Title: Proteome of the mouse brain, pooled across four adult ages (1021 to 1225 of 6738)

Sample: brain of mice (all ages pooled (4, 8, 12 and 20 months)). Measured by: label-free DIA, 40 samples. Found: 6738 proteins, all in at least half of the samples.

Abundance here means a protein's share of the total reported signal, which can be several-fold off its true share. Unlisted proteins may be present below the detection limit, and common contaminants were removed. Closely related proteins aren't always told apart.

rank	symbol	accession	protein	amount (ppm)
1021	Nap1l4	Q78ZA7	Nucleosome assembly protein 1-like 4	130
1022	Dbnl	Q62418	Drebrin-like protein	130
1023	Snrpd3	P62320	Small nuclear ribonucleoprotein Sm D3	130
1024	Ak3	Q9WTP7	GTP:AMP phosphotransferase AK3, mitochondrial	130
1025	Dync1i1	O88485	Cytoplasmic dynein 1 intermediate chain 1	130
1026	Mlf2	Q99KX1	Myeloid leukemia factor 2	130
1027	Rbmx	Q9WV02	RNA-binding motif protein, X chromosome	130
1028	Iars2	Q8BIJ6	Isoleucine--tRNA ligase, mitochondrial	130
1029	Vps29	Q9QZ88	Vacuolar protein sorting-associated protein 29	130
1030	Srsf1	Q6PDM2	Serine/arginine-rich splicing factor 1	130
1031	Srsf7	Q8BL97	Serine/arginine-rich splicing factor 7	130
1032	Agk	Q9ESW4	Acylglycerol kinase, mitochondrial	130
1033	Gsto1	O09131	Glutathione S-transferase omega-1	130
1034	Psph	Q99LS3	Phosphoserine phosphatase	130
1035	Prepl	Q8C167	Prolyl endopeptidase-like	130
1036	Capn2	O08529	Calpain-2 catalytic subunit	130
1037	Hspa1b	P17879	Heat shock 70 kDa protein 1B	130
1038	Me3	Q8BMF3	NADP-dependent malic enzyme, mitochondrial	130
1039	Ermn	Q5EBJ4	Ermin	130
1040	Rhot1	Q8BG51	Mitochondrial Rho GTPase 1	130
1041	Vta1	Q9CR26	Vacuolar protein sorting-associated protein VTA1 homolog	130
1042	Actr3b	Q641P0	Actin-related protein 3B	120
1043	Ppid	Q9CR16	Peptidyl-prolyl cis-trans isomerase D	120
1044	Ubxn2b	Q0KL01	UBX domain-containing protein 2B	120
1045	Crk	Q64010	Adapter molecule crk	120
1046	Pgls	Q9CQ60	6-phosphogluconolactonase	120
1047	Tsc22d1	P62500	TSC22 domain family protein 1	120
1048	Ndrg3	Q9QYF9	Protein NDRG3	120
1049	Ensa	P60840	Alpha-endosulfine	120
1050	Slc6a17	Q8BJI1	Sodium-dependent neutral amino acid transporter SLC6A17	120
1051	Lmnb1	P14733	Lamin-B1	120
1052	Dctn1	O08788	Dynactin subunit 1	120
1053	Isoc2a	P85094	Isochorismatase domain-containing protein 2A	120
1054	Snx27	Q3UHD6	Sorting nexin-27	120
1055	Slc17a6	Q8BLE7	Vesicular glutamate transporter 2	120
1056	Git1	Q68FF6	ARF GTPase-activating protein GIT1	120
1057	Sec22b	O08547	Vesicle-trafficking protein SEC22b	120
1058	Hdgfl3	Q9JMG7	Hepatoma-derived growth factor-related protein 3	120
1059	Micos13	Q8R404	MICOS complex subunit MIC13	120
1060	Cpe	Q00493	Carboxypeptidase E	120
1061	Ugp2	Q91ZJ5	UTP--glucose-1-phosphate uridylyltransferase	120
1062	Psma5	Q9Z2U1	Proteasome subunit alpha type-5	120
1063	Dars1	Q922B2	Aspartate--tRNA ligase, cytoplasmic	120
1064	Lgalsl	Q8VED9	Galectin-related protein	120
1065	Adcy5	P84309	Adenylate cyclase type 5	120
1066	Dcps	Q9DAR7	m7GpppX diphosphatase	120
1067	Stx7	O70439	Syntaxin-7	120
1068	Psmb4	P99026	Proteasome subunit beta type-4	120
1069	Kndc1	Q0KK55	Kinase non-catalytic C-lobe domain-containing protein 1	120
1070	Lap3	Q9CPY7	Cytosol aminopeptidase	120
1071	Glrx	Q9QUH0	Glutaredoxin-1	120
1072	Rogdi	Q3TDK6	Protein rogdi homolog	120
1073	Aqp4	P55088	Aquaporin-4	120
1074	Pde1b	Q01065	Dual specificity calcium/calmodulin-dependent 3',5'-cyclic nucleotide phosphodiesterase 1B	120
1075	Srcin1	Q9QWI6	SRC kinase signaling inhibitor 1	120
1076	Rpl24	Q8BP67	Large ribosomal subunit protein eL24	120
1077	Pip4k2b	Q80XI4	Phosphatidylinositol 5-phosphate 4-kinase type-2 beta	120
1078	Coro2b	Q8BH44	Coronin-2B	120
1079	Hnrnpul2	Q00PI9	Heterogeneous nuclear ribonucleoprotein U-like protein 2	120
1080	Myef2	Q8C854	Myelin expression factor 2	120
1081	Slc24a2	Q8BUN9	Sodium/potassium/calcium exchanger 2	120
1082	Nup62	Q63850	Nuclear pore glycoprotein p62	120
1083	Psmb7	P70195	Proteasome subunit beta type-7	120
1084	Grb2	Q60631	Growth factor receptor-bound protein 2	120
1085	Dctn3	Q9Z0Y1	Dynactin subunit 3	120
1086	Arf4	P61750	ADP-ribosylation factor 4	120
1087	Mecp2	Q9Z2D6	Methyl-CpG-binding protein 2	120
1088	L1cam	P11627	Neural cell adhesion molecule L1	120
1089	Twf2	Q9Z0P5	Twinfilin-2	120
1090	Anks1b	Q8BIZ1	Ankyrin repeat and sterile alpha motif domain-containing protein 1B	120
1091	Ppp2r5e	Q61151	Serine/threonine-protein phosphatase 2A 56 kDa regulatory subunit epsilon isoform	120
1092	Snrpg	P62309	Small nuclear ribonucleoprotein G	120
1093	Eef1d	P57776	Elongation factor 1-delta	120
1094	Gdap1l1	Q8VE33	Ganglioside-induced differentiation-associated protein 1-like 1	120
1095	Ftl1	P29391	Ferritin light chain 1	120
1096	Kcnj10	Q9JM63	ATP-sensitive inward rectifier potassium channel 10	120
1097	Lmnb2	P21619	Lamin-B2	110
1098	Pip5k1c	O70161	Phosphatidylinositol 4-phosphate 5-kinase type-1 gamma	110
1099	Cmas	Q99KK2	N-acylneuraminate cytidylyltransferase	110
1100	Mtx2	O88441	Metaxin-2	110
1101	Ndrg4	Q8BTG7	Protein NDRG4	110
1102	Oat	P29758	Ornithine aminotransferase, mitochondrial	110
1103	Rbbp9	O88851	Serine hydrolase RBBP9	110
1104	Tomm5	B1AXP6	Mitochondrial import receptor subunit TOM5 homolog	110
1105	Kif2a	P28740	Kinesin-like protein KIF2A	110
1106	Tmem30a	Q8VEK0	Cell cycle control protein 50A	110
1107	Tppp3	Q9CRB6	Tubulin polymerization-promoting protein family member 3	110
1108	Timm10	P62073	Mitochondrial import inner membrane translocase subunit Tim10	110
1109	Gltp	Q9JL62	Glycolipid transfer protein	110
1110	Cab39	Q06138	Calcium-binding protein 39	110
1111	Snx12	O70493	Sorting nexin-12	110
1112	Fkbp3	Q62446	Peptidyl-prolyl cis-trans isomerase FKBP3	110
1113	Prkcsh	O08795	Glucosidase 2 subunit beta	110
1114	Cops8	Q8VBV7	COP9 signalosome complex subunit 8	110
1115	Map1lc3a	Q91VR7	Microtubule-associated protein 1 light chain 3 alpha	110
1116	App	P12023	Amyloid-beta precursor protein	110
1117	Get3	O54984	ATPase GET3	110
1118	Nptxr	Q99J85	Neuronal pentraxin receptor	110
1119	Dync1li1	Q8R1Q8	Cytoplasmic dynein 1 light intermediate chain 1	110
1120	Prkacb	P68181	cAMP-dependent protein kinase catalytic subunit beta	110
1121	Tbcb	Q9D1E6	Tubulin-folding cofactor B	110
1122	Dctn4	Q8CBY8	Dynactin subunit 4	110
1123	Psmd13	Q9WVJ2	26S proteasome non-ATPase regulatory subunit 13	110
1124	Rpl38	Q9JJI8	Large ribosomal subunit protein eL38	110
1125	Pls3	Q99K51	Plastin-3	110
1126	Yars	A2A7S7	Tyrosine--tRNA ligase	110
1127	Ndufa3	Q9CQ91	NADH dehydrogenase [ubiquinone] 1 alpha subcomplex subunit 3	110
1128	Gars1	Q9CZD3	Glycine--tRNA ligase	110
1129	Bphl	Q8R164	Serine hydrolase BPHL	110
1130	Fgf12	P61329	Fibroblast growth factor 12	110
1131	Slc25a18	Q9DB41	Mitochondrial glutamate carrier 2	110
1132	Hint2	Q9D0S9	Adenosine 5'-monophosphoramidase HINT2	110
1133	Sh3bgrl2	Q8BG73	SH3 domain-binding glutamic acid-rich-like protein 2	110
1134	Stx12	Q9ER00	Syntaxin-12	110
1135	Ak4	Q9WUR9	Adenylate kinase 4, mitochondrial	110
1136	Pals2	Q9JLB0	Protein PALS2	110
1137	Sub1	P11031	Activated RNA polymerase II transcriptional coactivator p15	110
1138	Paics	Q9DCL9	Bifunctional phosphoribosylaminoimidazole carboxylase/phosphoribosylaminoimidazole succinocarboxamide synthetase	110
1139	Ppm1a	P49443	Protein phosphatase 1A	110
1140	Etfdh	Q921G7	Electron transfer flavoprotein-ubiquinone oxidoreductase, mitochondrial	110
1141	Ptgds	O09114	Prostaglandin-H2 D-isomerase	110
1142	Kpna6	O35345	Importin subunit alpha-7	110
1143	Tmem11	Q8BK08	Transmembrane protein 11, mitochondrial	110
1144	Slc7a5	Q9Z127	Large neutral amino acids transporter small subunit 1	110
1145	Tf	Q921I1	Serotransferrin	110
1146	Ppp1cc	P63087	Serine/threonine-protein phosphatase PP1-gamma catalytic subunit	110
1147	Osbpl1a	Q91XL9	Oxysterol-binding protein-related protein 1	110
1148	Ogt	Q8CGY8	UDP-N-acetylglucosamine--peptide N-acetylglucosaminyltransferase 110 kDa subunit	110
1149	Myg1	Q9JK81	MYG1 exonuclease	110
1150	Atp6ap2	Q9CYN9	Renin receptor	110
1151	Trappc3	O55013	Trafficking protein particle complex subunit 3	110
1152	Mt1	P02802	Metallothionein-1	110
1153	Stk39	Q9Z1W9	STE20/SPS1-related proline-alanine-rich protein kinase	110
1154	P4hb	P09103	Protein disulfide-isomerase	110
1155	Brk1	Q91VR8	Protein BRICK1	110
1156	Tpp1	O89023	Tripeptidyl-peptidase 1	110
1157	Por	P37040	NADPH--cytochrome P450 reductase	110
1158	Pde2a	Q922S4	cGMP-dependent 3',5'-cyclic phosphodiesterase	110
1159	Rtcb	Q99LF4	RNA-splicing ligase RtcB homolog	110
1160	Atp8a1	P70704	Phospholipid-transporting ATPase IA	110
1161	Slc1a4	O35874	Neutral amino acid transporter A	110
1162	Mgll	O35678	Monoglyceride lipase	100
1163	Gps1	Q99LD4	COP9 signalosome complex subunit 1	100
1164	Wdr37	Q8CBE3	WD repeat-containing protein 37	100
1165	Gpr158	Q8C419	Metabotropic glycine receptor	100
1166	Sdr39u1	Q5M8N4	Epimerase family protein SDR39U1	100
1167	Cdv3	Q4VAA2	Protein CDV3	100
1168	Snrpd2	P62317	Small nuclear ribonucleoprotein Sm D2	100
1169	Hgs	Q99LI8	Hepatocyte growth factor-regulated tyrosine kinase substrate	100
1170	Erc2	Q6PH08	ERC protein 2	100
1171	Epn1	Q80VP1	Epsin-1	100
1172	Prxl2b	Q9DB60	Prostamide/prostaglandin F synthase	100
1173	Tmx4	Q8C0L0	Thioredoxin-related transmembrane protein 4	100
1174	Psmd8	Q9CX56	26S proteasome non-ATPase regulatory subunit 8	100
1175	Rps20	P60867	Small ribosomal subunit protein uS10	100
1176	Gabra3	P26049	Gamma-aminobutyric acid receptor subunit alpha-3	100
1177	Clic4	Q9QYB1	Chloride intracellular channel protein 4	100
1178	Slc8a1	P70414	Sodium/calcium exchanger 1	100
1179	Acsf2	Q8VCW8	Medium-chain acyl-CoA ligase ACSF2, mitochondrial	100
1180	Dlgap3	Q6PFD5	Disks large-associated protein 3	100
1181	Lrrc57	Q9D1G5	Leucine-rich repeat-containing protein 57	100
1182	Txnrd2	Q9JLT4	Thioredoxin reductase 2, mitochondrial	100
1183	Hnrnpll	Q921F4	Heterogeneous nuclear ribonucleoprotein L-like	100
1184	Hdgf	P51859	Hepatoma-derived growth factor	100
1185	Gabarapl2	P60521	Gamma-aminobutyric acid receptor-associated protein-like 2	100
1186	Snx3	O70492	Sorting nexin-3	100
1187	Pcca	Q91ZA3	Propionyl-CoA carboxylase alpha chain, mitochondrial	100
1188	Ddb1	Q3U1J4	DNA damage-binding protein 1	100
1189	Sypl1	O09117	Synaptophysin-like protein 1	100
1190	Tbca	P48428	Tubulin-specific chaperone A	100
1191	Praf2	Q9JIG8	PRA1 family protein 2	100
1192	Rab21	P35282	Ras-related protein Rab-21	100
1193	Rps23	P62267	Small ribosomal subunit protein uS12	100
1194	Prkca	P20444	Protein kinase C alpha type	100
1195	Rpl36a	P83882	Large ribosomal subunit protein eL42	100
1196	Timm50	Q9D880	Mitochondrial import inner membrane translocase subunit TIM50	100
1197	Eif4a1	P60843	Eukaryotic initiation factor 4A-I	100
1198	Slc6a9	P28571	Sodium- and chloride-dependent glycine transporter 1	100
1199	Dhx15	O35286	ATP-dependent RNA helicase DHX15	100
1200	Itpka	Q8R071	Inositol-trisphosphate 3-kinase A	100
1201	Trim9	Q8C7M3	E3 ubiquitin-protein ligase TRIM9	100
1202	Trappc4	Q9ES56	Trafficking protein particle complex subunit 4	100
1203	Fau	P62862	Ubiquitin-like FUBI-ribosomal protein eS30 fusion protein	100
1204	Pdcd6	P12815	Programmed cell death protein 6	100
1205	Set	Q9EQU5	Protein SET	100
1206	Sh3bgrl	Q9JJU8	Adapter Sh3bgrl	99
1207	Cops4	O88544	COP9 signalosome complex subunit 4	99
1208	Capns1	O88456	Calpain small subunit 1	99
1209	Psmc3	O88685	26S proteasome regulatory subunit 6A	99
1210	Atic	Q9CWJ9	Bifunctional purine biosynthesis protein ATIC	99
1211	Zdhhc9	P59268	Palmitoyltransferase ZDHHC9	99
1212	Iqsec1	Q8R0S2	IQ motif and SEC7 domain-containing protein 1	99
1213	Ap1g1	P22892	AP-1 complex subunit gamma-1	99
1214	Slc30a3	P97441	Probable proton-coupled zinc antiporter SLC30A3	99
1215	Nlgn3	Q8BYM5	Neuroligin-3	98
1216	Cntnap2	Q9CPW0	Contactin-associated protein-like 2	98
1217	Agpat1	O35083	1-acyl-sn-glycerol-3-phosphate acyltransferase alpha	98
1218	Ubqln1	Q8R317	Ubiquilin-1	98
1219	Ppm1h	Q3UYC0	Protein phosphatase 1H	98
1220	Ezr	P26040	Ezrin	98
1221	Jam3	Q9D8B7	Junctional adhesion molecule C	98
1222	Hyou1	Q9JKR6	Hypoxia up-regulated protein 1	98
1223	Erp29	P57759	Endoplasmic reticulum resident protein 29	98
1224	Ganab	Q8BHN3	Neutral alpha-glucosidase AB	98
1225	Vps26a	P40336	Vacuolar protein sorting-associated protein 26A	98